## Rattus norvegicus Fig4 FIG4 phosphoinositide 5-phosphatase

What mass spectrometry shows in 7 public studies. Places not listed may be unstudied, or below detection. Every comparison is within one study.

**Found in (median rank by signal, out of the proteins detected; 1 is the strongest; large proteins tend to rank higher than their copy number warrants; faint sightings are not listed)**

• spinal cord [#2900 of 6700 (2 studies, 2300 to 3400)]
• NR8383 cells [#2900 of 6000 (1 study)]
• neurointermediate lobe of pituitary [#4500 of 7800 (1 study)]
• frontal cortex [#4000 of 5800 (2 studies, 3300 to 4600)]
• INS-1E cells [#6700 of 10000 (1 study)]